# Mus musculus Ina – Alpha-internexin [P46660]

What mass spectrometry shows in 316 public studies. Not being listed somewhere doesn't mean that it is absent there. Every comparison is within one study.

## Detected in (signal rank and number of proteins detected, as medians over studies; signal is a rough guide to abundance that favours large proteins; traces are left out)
spinal cord	no. 37 of 3300 (6 studies, 22 to 160)
thalamus	no. 49 of 5200 (2 studies, 44 to 54)
forebrain	no. 61 of 4700 (2 studies, 47 to 75)
ventral tegmental area	no. 51 of 3200 (1 study)
striatum	no. 64 of 4700 (11 studies, middle half 47 to 82)
ventral mesencephalon	no. 41 of 1500 (1 study)
brain	no. 81 of 4400 (47 studies, middle half 57 to 220)
caudate putamen	no. 47 of 1500 (1 study)
cerebellum	no. 76 of 3500 (12 studies, middle half 54 to 120)
cerebral cortex	no. 90 of 4400 (16 studies, middle half 48 to 180)
corpus callosum	no. 100 of 5100 (2 studies, 52 to 150)
medial forebrain bundle	no. 55 of 1500 (1 study)
brainstem	no. 100 of 5000 (2 studies, 56 to 150)
frontal cortex	no. 100 of 4200 (3 studies, 70 to 450)
midbrain	no. 120 of 5100 (1 study)
motor cortex	no. 81 of 2100 (1 study)
hippocampus	no. 110 of 4100 (49 studies, middle half 67 to 200)
Purkinje cells	no. 100 of 2600 (1 study)
tail tendon	no. 100 of 2300 (1 study)
cortex	no. 110 of 2500 (5 studies, 49 to 3400)
hippocampal CA pyramidal cell layer	no. 150 of 3800 (1 study)
hypothalamus	no. 150 of 3900 (9 studies, middle half 130 to 200)
nucleus accumbens	no. 110 of 1700 (4 studies, 90 to 740)
tendon	no. 150 of 2300 (1 study)
dentate gyrus	no. 220 of 3800 (2 studies, 200 to 250)
olfactory bulb	no. 220 of 3600 (3 studies, 79 to 340)
cochlea	no. 130 of 1300 (1 study)
embryo head	no. 340 of 7400 (1 study)
prefrontal cortex	no. 330 of 5600 (4 studies, 150 to 380)
NSC-34 cells	no. 360 of 6300 (1 study)
cultured hippocampal neurons	no. 310 of 4400 (1 study)
peripheral nerve	no. 260 of 2900 (1 study)
brain interstitial fluid	no. 120 of 510 (1 study)
mixed forebrain culture	no. 320 of 3300 (1 study)
hippocampal slice culture	no. 240 of 1800 (1 study)
circle of Willis	no. 370 of 4000 (1 study)
hippocampal graft (Homo sapiens with Mus musculus)	no. 520 of 7600 (1 study)
cerebral microvessels	no. 290 of 2300 (1 study)
cortical neurons (Mus musculus with West Nile virus)	no. 470 of 4800 (1 study)
J774A.1 cells (Mus musculus with Mycobacterium smegmatis)	no. 150 of 430 (1 study)
medial prefrontal cortex	no. 350 of 2400 (1 study)
colon (Mus musculus with Citrobacter rodentium)	no. 490 of 4700 (1 study)
primary neurons	no. 510 of 5000 (2 studies, 430 to 600)
Neuro-2a cells	no. 540 of 5200 (4 studies, 440 to 1400)
neuroblastoma tumor	no. 700 of 8200 (2 studies, 550 to 850)
astrocytes	no. 610 of 6200 (1 study)
J774A.1 cells	no. 170 of 430 (1 study)
sciatic nerve	no. 490 of 3300 (3 studies, 440 to 610)
dentate gyrus granule cell layer	no. 590 of 3700 (1 study)
spinal cord stem cell cultures	no. 710 of 4900 (1 study)
embryonic cerebral cortex	no. 810 of 6200 (2 studies, 580 to 1000)
neural retina	no. 810 of 6200 (2 studies, 800 to 820)
neural stem cells	no. 820 of 6200 (2 studies, 750 to 890)
retina	no. 580 of 3100 (13 studies, middle half 290 to 1000)
cortical neurons	no. 730 of 4900 (9 studies, middle half 560 to 820)
hippocampal neurons	no. 910 of 7300 (2 studies, 810 to 1000)
neocortex	no. 840 of 5100 (1 study)
cerebrospinal fluid	no. 640 of 1700 (2 studies, 440 to 840)
forebrain excitatory neurons	no. 1100 of 4700 (1 study)
MIN6 cells	no. 1200 of 5600 (2 studies, 660 to 1800)
intestinal smooth muscle	no. 510 of 960 (1 study)
cortico-hippocampal neurons	no. 1100 of 3800 (1 study)
colon	no. 2100 of 8200 (4 studies, 1000 to 4200)
neural progenitor cells	no. 1600 of 4600 (2 studies, 770 to 2400)
cortical cultures	no. 1300 of 2700 (2 studies, 310 to 2200)
microglia	no. 2100 of 6000 (5 studies, 2000 to 4200)
thoracic aorta	no. 2500 of 7900 (1 study)
large intestine	no. 2600 of 7300 (1 study)
cortical cultures (Mus musculus with Human alphaherpesvirus 1)	no. 2100 of 4100 (1 study)
embryonic stem cells	no. 2500 of 5000 (17 studies, middle half 1600 to 2900)
gastruloids	no. 2800 of 5000 (1 study)
skeletal muscle	no. 3200 of 6500 (3 studies, 2400 to 3900)
intestine	no. 3500 of 7800 (2 studies, 2400 to 4600)
inhibitory forebrain neurons	no. 2500 of 3800 (1 study)
stomach	no. 3800 of 7700 (3 studies, 2700 to 5300)
pancreatic epithelial cells	no. 3300 of 5400 (1 study)
retinal progenitor cells	no. 3100 of 4700 (1 study)
CGR8 cells	no. 3600 of 6000 (1 study)
lung tumor	no. 3100 of 4400 (1 study)
glomeruli	no. 4800 of 9700 (1 study)
pluripotent stem cells	no. 4200 of 7000 (1 study)
bone marrow-derived macrophages	no. 4000 of 6100 (1 study)
BV-2 cells	no. 4100 of 6200 (3 studies, 3800 to 4300)
blood progenitor cells	no. 4900 of 8300 (1 study)
spinal cord macrophages	no. 5100 of 8400 (1 study)
subcutaneous adipose tissue	no. 5300 of 8700 (1 study)
visceral adipose tissue	no. 6100 of 8700 (1 study)

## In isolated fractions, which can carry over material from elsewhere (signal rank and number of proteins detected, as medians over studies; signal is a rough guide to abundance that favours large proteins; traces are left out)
hippocampus, synaptic membranes	no. 11 of 2900 (1 study)
spinal cord, insoluble fraction	no. 17 of 3800 (1 study)
brain, ribosomes	no. 6 of 340 (1 study)
cerebellum, synaptic membranes	no. 24 of 3000 (1 study)
brain and spinal cord, myelin	no. 58 of 4400 (1 study)
hippocampus, plaque penumbra 1	no. 18 of 360 (1 study)
hippocampus, plaque penumbra 2	no. 22 of 440 (1 study)
cerebral cortex, synaptoneurosomes	no. 100 of 5500 (2 studies, 84 to 120)
brain, membranes	no. 86 of 3900 (3 studies, 58 to 160)
striatum, synaptosomes	no. 100 of 4300 (2 studies, 88 to 120)
cerebral cortex, synaptic fraction	no. 69 of 1700 (1 study)
hippocampus, senile plaques	no. 27 of 250 (1 study)
brain, synaptoneurosomes	no. 110 of 4300 (1 study)
brain, RNA-bound proteins (XRNAX)	no. 45 of 670 (1 study)
cerebral cortex, synaptic membranes	no. 63 of 1100 (1 study)
brain, myelin	no. 52 of 640 (5 studies, 32 to 290)
prefrontal cortex, synaptic membranes	no. 120 of 3100 (1 study)
neocortex, polysomes	no. 110 of 2000 (1 study)
inferior colliculus, synaptosome-enriched P2 fraction	no. 180 of 4700 (1 study)
cerebellar neurons, axons	no. 93 of 1100 (1 study)
hippocampus, P2 membrane fraction	no. 160 of 2900 (1 study)
cerebral cortex, synaptosomes	no. 240 of 6400 (2 studies, 220 to 270)
brain, amyloid plaques	no. 77 of 610 (1 study)
striatum, crude synaptosomes	no. 90 of 830 (1 study)
brain, pericentric heterochromatin	no. 180 of 2800 (1 study)
forebrain, integral membranes	no. 150 of 1900 (1 study)
hippocampus, synaptosomes	no. 270 of 3900 (6 studies, 180 to 380)
synaptosomes	no. 220 of 2300 (2 studies, 210 to 230)
striatum synaptosomes, synaptosomes	no. 240 of 2500 (1 study)
hippocampus, FACS-sorted mossy fiber synaptosomes	no. 250 of 2400 (1 study)
cortical neurons, axons	no. 170 of 1100 (1 study)
brain, synaptosomes	no. 220 of 1800 (1 study)
cortical neuron neurites, neurites	no. 350 of 4500 (1 study)
frontal cortex, synaptosomes	no. 290 of 3000 (1 study)
striatum, synaptic membranes	no. 280 of 2700 (2 studies, 190 to 370)
brain, nucleus	no. 320 of 3100 (1 study)
neocortex, 80S ribosomes	no. 290 of 2200 (1 study)
cerebral cortex, cytosol	no. 650 of 8200 (1 study)
embryonic stem cells, chromatin	no. 490 of 4200 (3 studies, 300 to 1100)
hippocampus, soluble fraction	no. 300 of 1500 (1 study)
embryonic stem cells, nucleus	no. 570 of 4900 (2 studies, 530 to 610)
forebrain excitatory neurons, nucleus	no. 410 of 2100 (1 study)
cortical neurons, membranes	no. 420 of 1900 (1 study)
hippocampus, cytosol	no. 850 of 7800 (1 study)
brain, mitochondria	no. 550 of 3100 (1 study)
prostate dorsolateral lobe, extracellular matrix	no. 360 of 1200 (1 study)
cortical neuron soma, soma	no. 840 of 5800 (1 study)
retina, membranes	no. 760 of 4200 (1 study)
pluripotent stem cells, chromatin	no. 910 of 5600 (1 study)
embryonic stem cells, mitotic chromosomes	no. 870 of 3100 (1 study)

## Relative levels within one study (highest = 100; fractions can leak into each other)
cerebellum 100, telencephalon 69, skeletal muscle 34, heart 33, down to liver 26
brain 100, kidney 6, liver 6
cerebellum 100, hippocampus 67, cerebral cortex 45
brain 100, liver 8, kidney 7
brain 100, large intestine 2, stomach 1
tectum 100, cerebellum 96, striatum 94, septum 87, down to olfactory bulb 36

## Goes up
4 weeks vs 1 week of age — brain of C57BL/6J mice — 2.8-fold (n=9)
24 h of epiblast-like cell induction vs untreated — mouse embryonic stem cells (E14TG2a) differentiated towards epiblast-like cells — 7.9-fold (n=4)
48 h of epiblast-like cell induction vs untreated — mouse embryonic stem cells (E14TG2a) differentiated towards epiblast-like cells — 24-fold (n=4)
72 h of epiblast-like cell induction vs untreated — mouse embryonic stem cells (E14TG2a) differentiated towards epiblast-like cells — 35-fold (n=4)
serum/LIF steady state vs 2iL ground state — mouse E14Tg2a embryonic stem cells — 3.4-fold (n=3)
epiblast-like stem cells (72 h) vs 2iL ground state — mouse E14Tg2a embryonic stem cells — 10-fold (n=3)
2iL to serum/LIF for 1 day vs 2iL — mouse E14Tg2a embryonic stem cells — 2.7-fold (n=3)
2iL to serum/LIF for 3 days vs 2iL — mouse E14Tg2a embryonic stem cells — 11-fold (n=3); this study has 3 more such comparisons
XO vs XX wild type — female 1.8 XX mouse embryonic stem cells — 3.9-fold (n=6)
epiblast-like cells (48 h differentiation) vs naive embryonic stem cells, both wild type — epiblast-like cells differentiated for 48 h from mouse J1 embryonic stem cells vs naive mouse J1 embryonic stem cells cultured in 2i/LIF — 6.7-fold (n=3)
48 h vs 0 h — mouse embryonic stem cell-derived gastruloids — 1.6-fold (n=3)
E15.5 vs E14 — neocortex lysate of CD-1 mice — 3.1-fold (n=3)
Mfn2 knockout vs control, at 8 weeks — YFP-high sorted Purkinje neurons of mice — 2.4-fold (n=3)
CAG-TFAM overexpression vs control — skeletal muscle of C57BL/6N mice — 3.2-fold (n=4)

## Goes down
GATA-2 -77 enhancer mutant vs wild type — FACS-sorted blood progenitor cells from mice — 1.8-fold (n=3)
CAP1 knockout (Nestin-Cre) vs wild type — cerebral cortex of E18.5 mouse embryos with floxed Cap1 alleles — 2.2-fold (n=4)
BACE1 inhibitor vs control diet, in APPPS1 mice — cerebrospinal fluid of 21.5-month-old APPPS1 mice — 4.4-fold (n=8)
Yamanaka factor induction (i4F-NES) vs control — cortex of E15.5 mouse embryos — 1.9-fold (n=4)
2i + LIF medium vs serum + LIF medium — 46C mouse embryonic stem cells — 5.1-fold (n=2)
120 h vs 0 h — mouse embryonic stem cell-derived gastruloids — 1.6-fold (n=3)
R6/2 vs non-carrier, both with astrocyte-targeted ZFP — striatum of mice — 1.6-fold (n=3)

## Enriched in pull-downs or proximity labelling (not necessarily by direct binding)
SMNDC1 pull-down vs control pull-down — beta-TC3 mouse pancreatic beta cells — quantified only in SMNDC1 IP (n=2)
anti-gephyrin antibody 3B11 pull-down vs control IgG pull-down — pull-downs with anti-gephyrin or control binders from cortex and hippocampus lysates of adult C57BL/6J mice vs pull-downs with control IgG from cortex and hippocampus lysates of adult C57BL/6J mice — 2.2-fold (n=3, technical repeats)
anti-gephyrin DARPin-hFc 27F3 pull-down vs control DARPin E3_5-hFc pull-down — pull-downs with anti-gephyrin or control binders from cortex and hippocampus lysates of adult C57BL/6J mice — 4.6-fold (n=3, technical repeats)
anti-gephyrin DARPin-hFc 27G2 pull-down vs control DARPin E3_5-hFc pull-down — pull-downs with anti-gephyrin or control binders from cortex and hippocampus lysates of adult C57BL/6J mice — 9.1-fold (n=3, technical repeats)
AP-2 alpha immunoprecipitation vs control IgG immunoprecipitation — anti-AP-2 alpha and control IgG immunoprecipitates from cerebellum of 8-week-old wild-type mice — quantified only in AP-2 alpha IP (n=4)
anti-14-3-3θ pull-down vs rabbit IgG pull-down in Cre control mice — anti-14-3-3θ pull-downs from cortex of 3-month-old mice vs rabbit IgG control pull-downs from cortex of 3-month-old mice — 8.3-fold (n=12)
alpha-adducin pull-down vs control IgG — co-immunoprecipitates from cultured mouse hippocampal neurons (DIV 20) — quantified only in adducin bait (n=2)
Advillin-Cre TurboID vs Cre-negative control, both given biotin water — streptavidin pull-downs from L3-L5 dorsal root ganglia of adult mice fed biotin water — quantified only in TurboID neurons (n=8)
DLL1-StrepFlag pull-down vs wild type control pull-down — anti-Flag pull-downs from E10.5 mouse embryos — 2.5-fold (n=7)
PSD95-FLAG pull-down vs no-FLAG control — anti-FLAG pull-downs from hippocampus of P150 mice — quantified only in P150 hippocampus WT (n=3)
wild-type Cplx4 peptide pull-down vs SNARE-binding-deficient mutant Cplx4 peptide pull-down — Cplx4 peptide affinity purifications from detergent extracts of adult mouse retina — 3.1-fold (n=6, technical repeats)
anti-DDX41 pull-down from wild-type vs IgG control pull-down — anti-DDX41 or IgG immunoprecipitates from mouse retina — 4.7-fold (n=4)
inceptor antibody IP vs isotype control IP — anti-inceptor immunoprecipitates from testis of adult wild-type mice vs anti-IgG isotype control immunoprecipitates from testis of adult wild-type mice — 7.9-fold (n=6)

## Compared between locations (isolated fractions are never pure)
isolated brain endothelial cells vs full brain tissue — Mus musculus — 790-fold lower (n=4)
dentate gyrus granule cells vs CA pyramidal cells — Mus musculus — 3.2-fold lower (n=2)
kidney vs brain — Mus musculus — 16-fold lower (n=2)
kidney vs brain — Mus musculus — 14-fold lower (n=2)
liver vs brain — Mus musculus — 17-fold lower (n=2)
liver vs brain — Mus musculus — 13-fold lower (n=2)
lung vs liver — Mus musculus membranes — quantified only in Liver untreated (n=3)
telencephalon vs cerebellum — Mus musculus — 1.5-fold lower (n=4)

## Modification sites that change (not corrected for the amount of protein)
S78 phosphorylation (P46660): pilocarpine-induced status epilepticus vs mock treatment, both 4 h after, diazepam given to both — hippocampus of adult male C57BL/6N mice — 1.7-fold higher (n=4)